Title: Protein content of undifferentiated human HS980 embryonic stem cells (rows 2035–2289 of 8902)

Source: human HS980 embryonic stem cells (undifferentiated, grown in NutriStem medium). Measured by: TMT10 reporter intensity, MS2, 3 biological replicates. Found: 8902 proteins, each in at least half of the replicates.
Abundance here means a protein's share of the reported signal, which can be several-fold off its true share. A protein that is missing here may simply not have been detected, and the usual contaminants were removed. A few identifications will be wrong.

2035. NVL Nuclear valosin-containing protein-like [O15381]: 0.013%
2036. ISG20L2 Interferon-stimulated 20 kDa exonuclease-like 2 [Q9H9L3]: 0.013%
2037. QKI KH domain-containing RNA-binding protein QKI [Q96PU8]: 0.013%
2038. WDR48 WD repeat-containing protein 48 [Q8TAF3]: 0.013%
2039. CAPZA2 F-actin-capping protein subunit alpha-2 [P47755]: 0.013%
2040. ARHGDIA Rho GDP-dissociation inhibitor 1 [P52565]: 0.013%
2041. POLR3B DNA-directed RNA polymerase III subunit RPC2 [Q9NW08]: 0.013%
2042. IRF2BPL Probable E3 ubiquitin-protein ligase IRF2BPL [Q9H1B7]: 0.013%
2043. DECR1 2,4-dienoyl-CoA reductase [(3E)-enoyl-CoA-producing], mitochondrial [Q16698]: 0.013%
2044. AHCYL2 Adenosylhomocysteinase 3 [Q96HN2]: 0.013%
2045. DPYSL4 Dihydropyrimidinase-related protein 4 [O14531]: 0.013%
2046. BLM RecQ-like DNA helicase BLM [P54132]: 0.013%
2047. POLR3E DNA-directed RNA polymerase III subunit RPC5 [Q9NVU0]: 0.013%
2048. MACROH2A1 Core histone macro-H2A.1 [O75367]: 0.013%
2049. DCUN1D1 DCN1-like protein 1 [Q96GG9]: 0.013%
2050. RAB5C Ras-related protein Rab-5C [P51148]: 0.013%
2051. DDAH1 N(G),N(G)-dimethylarginine dimethylaminohydrolase 1 [O94760]: 0.013%
2052. ATL3 Atlastin-3 [Q6DD88]: 0.013%
2053. ARHGEF18 Rho guanine nucleotide exchange factor 18 [Q6ZSZ5]: 0.013%
2054. PPP4R1 Serine/threonine-protein phosphatase 4 regulatory subunit 1 [Q8TF05]: 0.013%
2055. ALCAM CD166 antigen [Q13740]: 0.013%
2056. LSM14B Protein LSM14 homolog B [Q9BX40]: 0.013%
2057. MRPL15 Large ribosomal subunit protein uL15m [Q9P015]: 0.013%
2058. ESYT2 Extended synaptotagmin-2 [A0FGR8]: 0.013%
2059. ENSA Alpha-endosulfine [O43768]: 0.013%
2060. PSMD14 26S proteasome non-ATPase regulatory subunit 14 [O00487]: 0.013%
2061. OCIAD2 OCIA domain-containing protein 2 [Q56VL3]: 0.013%
2062. ME2 NAD-dependent malic enzyme, mitochondrial [P23368]: 0.013%
2063. IGF1R Insulin-like growth factor 1 receptor [P08069]: 0.013%
2064. PCID2 PCI domain-containing protein 2 [Q5JVF3]: 0.013%
2065. GORASP2 Golgi reassembly-stacking protein 2 [Q9H8Y8]: 0.013%
2066. SRPRB Signal recognition particle receptor subunit beta [Q9Y5M8]: 0.013%
2067. PAK4 Serine/threonine-protein kinase PAK 4 [O96013]: 0.013%
2068. CRTAP Cartilage-associated protein [O75718]: 0.013%
2069. PRKAR2A cAMP-dependent protein kinase type II-alpha regulatory subunit [P13861]: 0.013%
2070. ATP5PB ATP synthase peripheral stalk subunit b, mitochondrial [P24539]: 0.013%
2071. SCYL1 N-terminal kinase-like protein [Q96KG9]: 0.013%
2072. TKFC Triokinase/FMN cyclase [Q3LXA3]: 0.013%
2073. TRMT1 tRNA (guanine(26)-N(2))-dimethyltransferase [Q9NXH9]: 0.013%
2074. LARP4B La-related protein 4B [Q92615]: 0.013%
2075. NLE1 Notchless protein homolog 1 [Q9NVX2]: 0.013%
2076. TNPO2 Transportin-2 [O14787]: 0.013%
2077. SH3BGRL Adapter SH3BGRL [O75368]: 0.013%
2078. MRPS22 Small ribosomal subunit protein mS22 [P82650]: 0.013%
2079. FARP1 FERM, ARHGEF and pleckstrin domain-containing protein 1 [Q9Y4F1]: 0.013%
2080. H1-1 Histone H1.1 [Q02539]: 0.013%
2081. XRN1 5'-3' exoribonuclease 1 [Q8IZH2]: 0.013%
2082. DAZAP1 DAZ-associated protein 1 [Q96EP5]: 0.013%
2083. BAX Apoptosis regulator BAX [Q07812]: 0.013%
2084. HGS Hepatocyte growth factor-regulated tyrosine kinase substrate [O14964]: 0.013%
2085. PIK3C3 Phosphatidylinositol 3-kinase catalytic subunit type 3 [Q8NEB9]: 0.013%
2086. HM13 Signal peptide peptidase [Q8TCT9]: 0.013%
2087. GNA11 Guanine nucleotide-binding protein subunit alpha-11 [P29992]: 0.013%
2088. CEMIP2 Cell surface hyaluronidase CEMIP2 [Q9UHN6]: 0.013%
2089. VPS18 Vacuolar protein sorting-associated protein 18 homolog [Q9P253]: 0.013%
2090. CLU Clusterin [P10909]: 0.013%
2091. HAUS6 HAUS augmin-like complex subunit 6 [Q7Z4H7]: 0.013%
2092. GLYR1 Cytokine-like nuclear factor N-PAC [Q49A26]: 0.013%
2093. RBBP5 Retinoblastoma-binding protein 5 [Q15291]: 0.013%
2094. C6orf132 Uncharacterized protein C6orf132 [Q5T0Z8]: 0.013%
2095. MID1IP1 Mid1-interacting protein 1 [Q9NPA3]: 0.013%
2096. FAM3C Protein FAM3C [Q92520]: 0.013%
2097. CEP131 Centrosomal protein of 131 kDa [Q9UPN4]: 0.013%
2098. EMG1 Ribosomal RNA small subunit methyltransferase NEP1 [Q92979]: 0.013%
2099. WASHC4 WASH complex subunit 4 [Q2M389]: 0.013%
2100. CRKL Crk-like protein [P46109]: 0.013%
2101. HDAC6 Protein deacetylase HDAC6 [Q9UBN7]: 0.013%
2102. STRN3 Striatin-3 [Q13033]: 0.013%
2103. SMARCB1 SWI/SNF-related matrix-associated actin-dependent regulator of chromatin subfamily B member 1 [Q12824]: 0.013%
2104. PDPR Pyruvate dehydrogenase phosphatase regulatory subunit, mitochondrial [Q8NCN5]: 0.013%
2105. PI4KA Phosphatidylinositol 4-kinase alpha [P42356]: 0.013%
2106. RAP1GDS1 Rap1 GTPase-GDP dissociation stimulator 1 [P52306]: 0.013%
2107. IFT27 Intraflagellar transport protein 27 homolog [Q9BW83]: 0.013%
2108. PIK3R4 Phosphoinositide 3-kinase regulatory subunit 4 [Q99570]: 0.013%
2109. PTPN2 Tyrosine-protein phosphatase non-receptor type 2 [P17706]: 0.013%
2110. SEC24B Protein transport protein Sec24B [O95487]: 0.013%
2111. H2AZ2/H2AZ1 Histone H2A.V [Q71UI9]: 0.013%
2112. ARFGAP2 ADP-ribosylation factor GTPase-activating protein 2 [Q8N6H7]: 0.013%
2113. ACOX1 Peroxisomal acyl-coenzyme A oxidase 1 [Q15067]: 0.013%
2114. RPS14 Small ribosomal subunit protein uS11 [P62263]: 0.013%
2115. SMAP Small acidic protein [O00193]: 0.013%
2116. SPCS3 Signal peptidase complex subunit 3 [P61009]: 0.013%
2117. KIFC1 Kinesin-like protein KIFC1 [Q9BW19]: 0.013%
2118. CDC123 Translation initiation factor eIF2 assembly protein [O75794]: 0.013%
2119. TMX1 Thioredoxin-related transmembrane protein 1 [Q9H3N1]: 0.013%
2120. OPTN Optineurin [Q96CV9]: 0.013%
2121. NUP35 Nucleoporin NUP35 [Q8NFH5]: 0.013%
2122. ACP1 Low molecular weight phosphotyrosine protein phosphatase [P24666]: 0.013%
2123. VWA5A von Willebrand factor A domain-containing protein 5A [O00534]: 0.013%
2124. AAAS Aladin [Q9NRG9]: 0.013%
2125. FASTKD2 FAST kinase domain-containing protein 2, mitochondrial [Q9NYY8]: 0.013%
2126. PAPSS2 Bifunctional 3'-phosphoadenosine 5'-phosphosulfate synthase 2 [O95340]: 0.013%
2127. MAP2K3 Dual specificity mitogen-activated protein kinase kinase 3 [P46734]: 0.013%
2128. VAPB Vesicle-associated membrane protein-associated protein B/C [O95292]: 0.013%
2129. PIN4 Peptidyl-prolyl cis-trans isomerase NIMA-interacting 4 [Q9Y237]: 0.013%
2130. PSPH Phosphoserine phosphatase [P78330]: 0.013%
2131. HACL1 2-hydroxyacyl-CoA lyase 1 [Q9UJ83]: 0.013%
2132. BAZ2A Bromodomain adjacent to zinc finger domain protein 2A [Q9UIF9]: 0.013%
2133. RBM5 RNA-binding protein 5 [P52756]: 0.013%
2134. POLR2E DNA-directed RNA polymerases I, II, and III subunit RPABC1 [P19388]: 0.013%
2135. RNF214 RING finger protein 214 [Q8ND24]: 0.013%
2136. ARHGAP5 Rho GTPase-activating protein 5 [Q13017]: 0.013%
2137. INCENP Inner centromere protein [Q9NQS7]: 0.013%
2138. N4BP1 NEDD4-binding protein 1 [O75113]: 0.013%
2139. SNRPB2 U2 small nuclear ribonucleoprotein B'' [P08579]: 0.013%
2140. NCOA5 Nuclear receptor coactivator 5 [Q9HCD5]: 0.013%
2141. FHL2 Four and a half LIM domains protein 2 [Q14192]: 0.013%
2142. MRPL1 Large ribosomal subunit protein uL1m [Q9BYD6]: 0.013%
2143. RPRD2 Regulation of nuclear pre-mRNA domain-containing protein 2 [Q5VT52]: 0.013%
2144. STX18 Syntaxin-18 [Q9P2W9]: 0.013%
2145. RNH1 Ribonuclease inhibitor [P13489]: 0.013%
2146. CDH1 Cadherin-1 [P12830]: 0.013%
2147. BOP1 Ribosome biogenesis protein BOP1 [Q14137]: 0.013%
2148. GTF3C2 General transcription factor 3C polypeptide 2 [Q8WUA4]: 0.013%
2149. GNAS Guanine nucleotide-binding protein G(s) subunit alpha isoforms short [P63092]: 0.013%
2150. GSPT2 Eukaryotic peptide chain release factor GTP-binding subunit ERF3B [Q8IYD1]: 0.013%
2151. SEL1L Protein sel-1 homolog 1 [Q9UBV2]: 0.013%
2152. GTPBP1 GTP-binding protein 1 [O00178]: 0.013%
2153. RALGAPA1 Ral GTPase-activating protein subunit alpha-1 [Q6GYQ0]: 0.013%
2154. IPO11 Importin-11 [Q9UI26]: 0.013%
2155. ADAM10 Disintegrin and metalloproteinase domain-containing protein 10 [O14672]: 0.013%
2156. PCYT2 Ethanolamine-phosphate cytidylyltransferase [Q99447]: 0.013%
2157. RCOR1 REST corepressor 1 [Q9UKL0]: 0.013%
2158. SNRPG/SNRPGP15 Small nuclear ribonucleoprotein G [P62308]: 0.013%
2159. DNA2 DNA replication ATP-dependent helicase/nuclease DNA2 [P51530]: 0.013%
2160. STAMBP STAM-binding protein [O95630]: 0.013%
2161. DIAPH2 Protein diaphanous homolog 2 [O60879]: 0.013%
2162. MTCH1 Mitochondrial carrier homolog 1 [Q9NZJ7]: 0.013%
2163. LSM14A Protein LSM14 homolog A [Q8ND56]: 0.013%
2164. CAPNS1 Calpain small subunit 1 [P04632]: 0.013%
2165. AK3 GTP:AMP phosphotransferase AK3, mitochondrial [Q9UIJ7]: 0.013%
2166. GFUS GDP-L-fucose synthase [Q13630]: 0.013%
2167. XPO4 Exportin-4 [Q9C0E2]: 0.013%
2168. INF2 Inverted formin-2 [Q27J81]: 0.013%
2169. KRI1 Protein KRI1 homolog [Q8N9T8]: 0.013%
2170. SLIRP SRA stem-loop-interacting RNA-binding protein, mitochondrial [Q9GZT3]: 0.012%
2171. NOSIP Nitric oxide synthase-interacting protein [A0A075B6F9]: 0.012%
2172. NECTIN2 Nectin-2 [Q92692]: 0.012%
2173. NDC1 Nucleoporin NDC1 [Q9BTX1]: 0.012%
2174. MTA3 Metastasis-associated protein MTA3 [Q9BTC8]: 0.012%
2175. UBE2S Ubiquitin-conjugating enzyme E2 S [Q16763]: 0.012%
2176. ANKRD28 Serine/threonine-protein phosphatase 6 regulatory ankyrin repeat subunit A [O15084]: 0.012%
2177. RTKN Rhotekin [Q9BST9]: 0.012%
2178. RAF1 RAF proto-oncogene serine/threonine-protein kinase [P04049]: 0.012%
2179. PPWD1 Peptidylprolyl isomerase domain and WD repeat-containing protein 1 [Q96BP3]: 0.012%
2180. AP3M1 AP-3 complex subunit mu-1 [Q9Y2T2]: 0.012%
2181. LAD1 Ladinin-1 [O00515]: 0.012%
2182. ZC3H7A Zinc finger CCCH domain-containing protein 7A [Q8IWR0]: 0.012%
2183. UQCRFS1/UQCRFS1P1 Cytochrome b-c1 complex subunit Rieske, mitochondrial [P47985]: 0.012%
2184. CDCA7L Cell division cycle-associated 7-like protein [Q96GN5]: 0.012%
2185. FMNL2 Formin-like protein 2 [Q96PY5]: 0.012%
2186. MCAM Cell surface glycoprotein MUC18 [P43121]: 0.012%
2187. CHTOP Chromatin target of PRMT1 protein [Q9Y3Y2]: 0.012%
2188. SRBD1 S1 RNA-binding domain-containing protein 1 [Q8N5C6]: 0.012%
2189. CRYZ Quinone oxidoreductase [Q08257]: 0.012%
2190. NOVA2 RNA-binding protein Nova-2 [Q9UNW9]: 0.012%
2191. AKAP8L A-kinase anchor protein 8-like [Q9ULX6]: 0.012%
2192. MICALL1 MICAL-like protein 1 [Q8N3F8]: 0.012%
2193. ATP1B1 Sodium/potassium-transporting ATPase subunit beta-1 [P05026]: 0.012%
2194. NAA25 N-alpha-acetyltransferase 25, NatB auxiliary subunit [Q14CX7]: 0.012%
2195. RPP38 Ribonuclease P protein subunit p38 [P78345]: 0.012%
2196. DPM1 Dolichol-phosphate mannosyltransferase subunit 1 [O60762]: 0.012%
2197. NEK9 Serine/threonine-protein kinase Nek9 [Q8TD19]: 0.012%
2198. NOB1 RNA-binding protein NOB1 [Q9ULX3]: 0.012%
2199. FTO Alpha-ketoglutarate-dependent dioxygenase FTO [Q9C0B1]: 0.012%
2200. TIPRL TIP41-like protein [O75663]: 0.012%
2201. PSMB6 Proteasome subunit beta type-6 [P28072]: 0.012%
2202. SEMA4C Semaphorin-4C [Q9C0C4]: 0.012%
2203. PLOD1 Procollagen-lysine,2-oxoglutarate 5-dioxygenase 1 [Q02809]: 0.012%
2204. POLRMT DNA-directed RNA polymerase, mitochondrial [O00411]: 0.012%
2205. EML1 Echinoderm microtubule-associated protein-like 1 [O00423]: 0.012%
2206. ZNF622 Cytoplasmic 60S subunit biogenesis factor ZNF622 [Q969S3]: 0.012%
2207. TRAPPC12 Trafficking protein particle complex subunit 12 [Q8WVT3]: 0.012%
2208. WDR82 WD repeat-containing protein 82 [Q6UXN9]: 0.012%
2209. PHLDB1 Pleckstrin homology-like domain family B member 1 [Q86UU1]: 0.012%
2210. CLPTM1 Putative lipid scramblase CLPTM1 [O96005]: 0.012%
2211. VPS45 Vacuolar protein sorting-associated protein 45 [Q9NRW7]: 0.012%
2212. FBLN1 Fibulin-1 [P23142]: 0.012%
2213. H1-2 Histone H1.2 [P16403]: 0.012%
2214. ACBD3 Golgi resident protein GCP60 [Q9H3P7]: 0.012%
2215. METTL13 eEF1A lysine and N-terminal methyltransferase [Q8N6R0]: 0.012%
2216. ACOT1 Acyl-coenzyme A thioesterase 1 [Q86TX2]: 0.012%
2217. CHMP2B Charged multivesicular body protein 2b [Q9UQN3]: 0.012%
2218. VAV2 Guanine nucleotide exchange factor VAV2 [P52735]: 0.012%
2219. PSME3IP1 PSME3-interacting protein [Q9GZU8]: 0.012%
2220. MAP3K7 Mitogen-activated protein kinase kinase kinase 7 [O43318]: 0.012%
2221. CBX3 Chromobox protein homolog 3 [Q13185]: 0.012%
2222. HSDL2 Hydroxysteroid dehydrogenase-like protein 2 [Q6YN16]: 0.012%
2223. TNIK TRAF2 and NCK-interacting protein kinase [Q9UKE5]: 0.012%
2224. ZNF185 Zinc finger protein 185 [O15231]: 0.012%
2225. PKP3 Plakophilin-3 [Q9Y446]: 0.012%
2226. DMAP1 DNA methyltransferase 1-associated protein 1 [Q9NPF5]: 0.012%
2227. COX6C Cytochrome c oxidase subunit 6C [P09669]: 0.012%
2228. MAPK1 Mitogen-activated protein kinase 1 [P28482]: 0.012%
2229. RBM3 RNA-binding protein 3 [P98179]: 0.012%
2230. NUP85 Nuclear pore complex protein Nup85 [Q9BW27]: 0.012%
2231. QDPR Dihydropteridine reductase [P09417]: 0.012%
2232. CHEK2 Serine/threonine-protein kinase Chk2 [O96017]: 0.012%
2233. TBC1D13 TBC1 domain family member 13 [Q9NVG8]: 0.012%
2234. PSME1 Proteasome activator complex subunit 1 [Q06323]: 0.012%
2235. GPATCH8 G patch domain-containing protein 8 [Q9UKJ3]: 0.012%
2236. LSM4 U6 snRNA-associated Sm-like protein LSm4 [Q9Y4Z0]: 0.012%
2237. INTS13 Integrator complex subunit 13 [Q9NVM9]: 0.012%
2238. PML Protein PML [P29590]: 0.012%
2239. DCAF13 DDB1- and CUL4-associated factor 13 [Q9NV06]: 0.012%
2240. LRRC41 Leucine-rich repeat-containing protein 41 [Q15345]: 0.012%
2241. CSRP2 Cysteine and glycine-rich protein 2 [Q16527]: 0.012%
2242. BCAM Basal cell adhesion molecule [P50895]: 0.012%
2243. TNS3 Tensin-3 [Q68CZ2]: 0.012%
2244. SNU13 NHP2-like protein 1 [P55769]: 0.012%
2245. KYAT3 Kynurenine--oxoglutarate transaminase 3 [Q6YP21]: 0.012%
2246. PRKCD Protein kinase C delta type [Q05655]: 0.012%
2247. SPAG5 Sperm-associated antigen 5 [Q96R06]: 0.012%
2248. NCAPG2 Condensin-2 complex subunit G2 [Q86XI2]: 0.012%
2249. UBR1 E3 ubiquitin-protein ligase UBR1 [Q8IWV7]: 0.012%
2250. ACAD9 Complex I assembly factor ACAD9, mitochondrial [Q9H845]: 0.012%
2251. KANK1 KN motif and ankyrin repeat domain-containing protein 1 [Q14678]: 0.012%
2252. MRPL2 Large ribosomal subunit protein uL2m [Q5T653]: 0.012%
2253. WDFY1 WD repeat and FYVE domain-containing protein 1 [Q8IWB7]: 0.012%
2254. NFU1 NFU1 iron-sulfur cluster scaffold homolog, mitochondrial [Q9UMS0]: 0.012%
2255. LPCAT1 Lysophosphatidylcholine acyltransferase 1 [Q8NF37]: 0.012%
2256. SIPA1L1 Signal-induced proliferation-associated 1-like protein 1 [O43166]: 0.012%
2257. NDUFA10 NADH dehydrogenase [ubiquinone] 1 alpha subcomplex subunit 10, mitochondrial [O95299]: 0.012%
2258. TM9SF4 Transmembrane 9 superfamily member 4 [Q92544]: 0.012%
2259. CDCA8 Borealin [Q53HL2]: 0.012%
2260. NEDD8 Ubiquitin-like protein NEDD8 [Q15843]: 0.012%
2261. MGME1 Mitochondrial genome maintenance exonuclease 1 [Q9BQP7]: 0.012%
2262. HEXIM1 Protein HEXIM1 [O94992]: 0.012%
2263. GIGYF1 GRB10-interacting GYF protein 1 [O75420]: 0.012%
2264. TIMM13 Mitochondrial import inner membrane translocase subunit Tim13 [Q9Y5L4]: 0.012%
2265. VCPIP1 Deubiquitinating protein VCPIP1 [Q96JH7]: 0.012%
2266. EHD2 EH domain-containing protein 2 [Q9NZN4]: 0.012%
2267. UCK2 Uridine-cytidine kinase 2 [Q9BZX2]: 0.012%
2268. POLR2C DNA-directed RNA polymerase II subunit RPB3 [P19387]: 0.012%
2269. GNL1 Guanine nucleotide-binding protein-like 1 [P36915]: 0.012%
2270. ACAP2 Arf-GAP with coiled-coil, ANK repeat and PH domain-containing protein 2 [Q15057]: 0.012%
2271. SEH1L Nucleoporin SEH1 [Q96EE3]: 0.012%
2272. VPS26A Vacuolar protein sorting-associated protein 26A [O75436]: 0.012%
2273. RAB8A Ras-related protein Rab-8A [P61006]: 0.012%
2274. TRMT1L tRNA (guanine(27)-N(2))-dimethyltransferase [Q7Z2T5]: 0.012%
2275. FGD4 FYVE, RhoGEF and PH domain-containing protein 4 [Q96M96]: 0.012%
2276. GOPC Golgi-associated PDZ and coiled-coil motif-containing protein [Q9HD26]: 0.012%
2277. ECHDC1 Ethylmalonyl-CoA decarboxylase [Q9NTX5]: 0.012%
2278. ZNF512 Zinc finger protein 512 [Q96ME7]: 0.012%
2279. TECR Very-long-chain enoyl-CoA reductase [Q9NZ01]: 0.012%
2280. LCMT1 Leucine carboxyl methyltransferase 1 [Q9UIC8]: 0.012%
2281. MDK Midkine [P21741]: 0.012%
2282. MRPL3 Large ribosomal subunit protein uL3m [P09001]: 0.012%
2283. PAFAH1B3 Platelet-activating factor acetylhydrolase IB subunit alpha1 [Q15102]: 0.012%
2284. FTL Ferritin light chain [P02792]: 0.012%
2285. CDC40 Pre-mRNA-processing factor 17 [O60508]: 0.012%
2286. TXNDC12 Thioredoxin domain-containing protein 12 [O95881]: 0.012%
2287. HDAC1 Histone deacetylase 1 [Q13547]: 0.012%
2288. MMP14 Matrix metalloproteinase-14 [P50281]: 0.012%
2289. SLC2A1 Solute carrier family 2, facilitated glucose transporter member 1 [P11166]: 0.012%